## Musashi RNA-binding protein 2 (Msi2) in Rattus norvegicus

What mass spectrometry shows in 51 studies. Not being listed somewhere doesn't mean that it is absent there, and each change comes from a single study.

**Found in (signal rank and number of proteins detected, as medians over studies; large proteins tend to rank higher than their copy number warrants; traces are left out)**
left ventricle: #1100 of 5400 (1 study)
kidney: #1300 of 7300 (3 studies, 1200 to 1500)
right atrium: #1200 of 5700 (1 study)
RCS cells: #950 of 3400 (1 study)
left atrium: #1300 of 5600 (1 study)
INS-1E cells: #1400 of 6300 (2 studies, 1300 to 1500)
neurointermediate lobe of pituitary: #1500 of 7400 (2 studies, 1300 to 1800)
right ventricle: #1400 of 5300 (1 study)
atrial cardiomyocytes: #1300 of 4400 (1 study)
cultured neuronal cells: #1600 of 6300 (1 study)
heart: #1400 of 4500 (6 studies, 1300 to 2100)
prostate: #1300 of 3900 (1 study)
ependymal cells: #730 of 1100 (1 study)
thymus: #1500 of 3800 (1 study)
heart left ventricle: #1400 of 3300 (4 studies, 590 to 2000)
kidney tubules: #2000 of 5900 (1 study)
PC12 cells: #1500 of 3600 (1 study)
submandibular gland: #1800 of 4700 (1 study)
medial prefrontal cortex: #1700 of 4500 (1 study)
skeletal muscle: #1600 of 3400 (1 study)
glomerulus: #2300 of 6200 (1 study)
heart primordium: #2700 of 7200 (1 study)
ovary: #1600 of 2300 (1 study)
INS-1 cells: #2400 of 5000 (1 study)
cortical neurons: #2300 of 4700 (1 study)
primitive heart tube: #2900 of 7100 (1 study)
cardiomyocytes: #2400 of 4700 (2 studies, 2200 to 2500)
brain: #2700 of 6100 (2 studies, 2600 to 2900)
lung: #3100 of 7600 (2 studies, 2500 to 3700)
R28 cells: #2300 of 4200 (1 study)
trigeminal ganglion: #2500 of 4800 (1 study)
liver: #2900 of 5600 (2 studies, 2100 to 3800)
bone marrow mesenchymal stromal cells: #3500 of 7300 (1 study)
hippocampus: #3300 of 6200 (4 studies, 2500 to 4500)
frontal cortex: #3300 of 5800 (2 studies, 3200 to 3400)
cerebellum molecular layer: #3200 of 5100 (1 study)
cerebellar white matter: #3300 of 4900 (1 study)
testis: #3900 of 5600 (1 study)

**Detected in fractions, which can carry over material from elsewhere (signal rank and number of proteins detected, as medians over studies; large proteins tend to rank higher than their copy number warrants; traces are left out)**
INS-1E cells, membranes: #710 of 9300 (1 study)
INS-1E cells, nucleus: #1000 of 9300 (1 study)
liver, microsomes: #1300 of 5400 (1 study)
INS-1E cells, cytoplasm: #1800 of 6800 (1 study)

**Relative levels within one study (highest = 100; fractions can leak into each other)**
kidney 100, skeletal muscle 82, lung 44, testis 22
fractions of INS-1E cells: membranes 100, nucleus 95, whole 49, cytoplasm 31

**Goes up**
3 days of differentiation vs undifferentiated myoblasts — membrane-enriched fraction of rat L6 myoblast cell line differentiated into myotubes — 1.4x (n=3)
7-day myotubes vs undifferentiated myoblasts — membrane-enriched fraction of rat L6 myoblast cell line differentiated into myotubes — 1.5x (n=3)

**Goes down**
angiotumoroid (tumor cells plus microvascular fragments) vs microvascular fragment spheroid — angiotumoroids of primary rat breast tumor cells co-cultured with adipose-derived microvascular fragments in low-attachment culture vs spheroids of rat adipose-derived microvascular fragments grown in low-attachment culture — 1.5x (n=4)
bile acid diet (1% w/w, 10 days) vs control diet — colonic epithelial cells isolated from male Wistar Munich rats — 1.4x (n=5)
Tbx18 transduction vs GFP transduction — neonatal rat ventricular myocytes in culture — 1.5x (n=5)

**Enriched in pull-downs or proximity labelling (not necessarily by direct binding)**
UV crosslinked vs non-crosslinked, phenylephrine-treated cells — RNA-interactome-capture pull-downs from cultured neonatal rat cardiomyocytes — 5.1x (n=2)

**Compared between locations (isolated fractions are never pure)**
cytoplasm vs total lysate — Rattus norvegicus INS-1E cells — 2x lower (n=3)
membrane fraction vs total lysate — Rattus norvegicus INS-1E cells — 1.7x higher (n=3)
nucleus vs total lysate — Rattus norvegicus INS-1E cells — 1.9x higher (n=3)
lung vs kidney — Rattus norvegicus — 2.5x lower (n=4)
testis vs kidney — Rattus norvegicus — 4.5x lower (n=4)